**Bcap31 (B-cell receptor-associated protein) in Rattus norvegicus**

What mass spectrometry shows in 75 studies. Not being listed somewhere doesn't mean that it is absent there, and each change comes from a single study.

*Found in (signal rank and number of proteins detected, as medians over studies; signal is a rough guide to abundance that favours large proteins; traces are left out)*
- R28 cells  no. 58 of 4200 (1 study)
- cultured neuronal cells  no. 320 of 6300 (1 study)
- blood  no. 150 of 1400 (1 study)
- kidney tubules  no. 370 of 5900 (1 study)
- INS-1 cells  no. 380 of 5000 (1 study)
- glomerulus  no. 510 of 6200 (1 study)
- liver microtissues  no. 200 of 880 (1 study)
- biotube graft  no. 300 of 1600 (1 study)
- neurointermediate lobe of pituitary  no. 680 of 7400 (2 studies, 670 to 680)
- INS-1E cells  no. 700 of 6300 (2 studies, 690 to 700)
- RCS cells  no. 530 of 3400 (1 study)
- cardiomyocytes  no. 630 of 4000 (3 studies, 570 to 1600)
- lung  no. 940 of 7600 (2 studies, 800 to 1100)
- oligodendrocyte precursor cells  no. 680 of 3400 (1 study)
- liver  no. 700 of 3600 (8 studies, middle half 660 to 920)
- bone marrow mesenchymal stromal cells  no. 1000 of 7300 (1 study)
- PC12 cells  no. 750 of 3600 (1 study)
- spermatocytes  no. 860 of 4300 (1 study)
- heart left ventricle  no. 750 of 3300 (3 studies, 360 to 1300)
- Sertoli cells  no. 900 of 4400 (1 study)
- cardiomyocyte-neuron co-culture  no. 700 of 2500 (1 study)
- kidney  no. 1100 of 6200 (4 studies, 820 to 1600)
- submandibular gland  no. 1000 of 4700 (1 study)
- spermatids  no. 990 of 4200 (1 study)
- primary hepatocytes  no. 720 of 2200 (1 study)
- medial prefrontal cortex  no. 1100 of 4500 (1 study)
- left ventricle  no. 1200 of 5400 (1 study)
- testis  no. 1100 of 4400 (2 studies, 890 to 1400)
- thymus  no. 1100 of 3800 (1 study)
- spinal cord  no. 1400 of 6700 (2 studies)
- heart  no. 1200 of 4600 (5 studies, 150 to 2100)
- left atrium  no. 1300 of 5600 (1 study)
- NR8383 cells  no. 1400 of 6000 (1 study)
- right atrium  no. 1400 of 5700 (1 study)
- cortical neurons  no. 1300 of 4700 (1 study)
- hippocampus  no. 1300 of 4400 (9 studies, middle half 660 to 1800)
- primitive heart tube  no. 1800 of 7100 (1 study)
- heart primordium  no. 1900 of 7200 (1 study)
- brain  no. 1400 of 3900 (3 studies, 1100 to 1800)
- neocortex  no. 1300 of 3300 (1 study)
- right ventricle  no. 1700 of 5300 (1 study)
- cochlea  no. 1100 of 2000 (1 study)
- skeletal muscle  no. 1500 of 3400 (1 study)
- trigeminal ganglion  no. 1800 of 4800 (1 study)
- cerebellar white matter  no. 1900 of 4900 (1 study)
- colon  no. 1200 of 1800 (1 study)
- cardiac fibroblasts  no. 1500 of 2800 (1 study)
- frontal cortex  no. 2200 of 5800 (2 studies, 2000 to 2500)
- medial amygdala  no. 2000 of 4500 (1 study)
- nucleus accumbens  no. 2300 of 5900 (2 studies, 840 to 3800)
- cerebellum molecular layer  no. 2300 of 5100 (1 study)
- astrocytes  no. 2000 of 3700 (1 study)
- atrial cardiomyocytes  no. 2700 of 4400 (1 study)

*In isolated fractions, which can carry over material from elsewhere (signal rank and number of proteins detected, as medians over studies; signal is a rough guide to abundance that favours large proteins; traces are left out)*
- L6 myoblasts, membranes  no. 57 of 6200 (1 study)
- INS-1E cells, membranes  no. 560 of 9300 (1 study)
- liver, microsomes  no. 620 of 5400 (1 study)
- brain, synaptic vesicles  no. 520 of 3200 (1 study)
- right ventricle, mitochondria  no. 690 of 2500 (1 study)
- hippocampus, synaptoneurosomes  no. 920 of 3800 (1 study)
- INS-1E cells, nucleus  no. 1500 of 9300 (1 study)

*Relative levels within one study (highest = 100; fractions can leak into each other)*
- liver 100, kidney 57, testis 47, brain 41
- fractions of INS-1E cells: membranes 100, whole 64, nucleus 32, cytoplasm 1

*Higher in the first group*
- angiotumoroid (tumor cells plus microvascular fragments) vs microvascular fragment spheroid, in angiotumoroids of primary rat breast tumor cells co-cultured with adipose-derived microvascular fragments in low-attachment culture vs spheroids of rat adipose-derived microvascular fragments grown in low-attachment culture: 1.5× (n=4)

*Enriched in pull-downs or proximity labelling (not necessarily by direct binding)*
- UV crosslinking vs no UV, after pacSph labelling, in streptavidin pull-downs of pacSph-labelled sphingolipid-protein complexes from Sgpl1-knockout rat Ins1E cells: 7.8× (n=4, technical repeats)

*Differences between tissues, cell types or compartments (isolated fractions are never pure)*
- synaptic vesicle fraction vs synaptosome fraction, in Rattus norvegicus brain: 1.5× higher (n=3)
- brain vs liver, in Rattus norvegicus: 2.2× lower (n=3)
- cytoplasm vs total lysate, in Rattus norvegicus INS-1E cells: 73× lower (n=3)
- nucleus vs total lysate, in Rattus norvegicus INS-1E cells: 1.9× lower (n=3)
- kidney vs liver, in Rattus norvegicus: 1.8× lower (n=3)
- tubules vs glomeruli, after ex vivo perifusion, in Rattus norvegicus: 1.8× higher (n=3)
- testis vs liver, in Rattus norvegicus: 1.9× lower (n=3)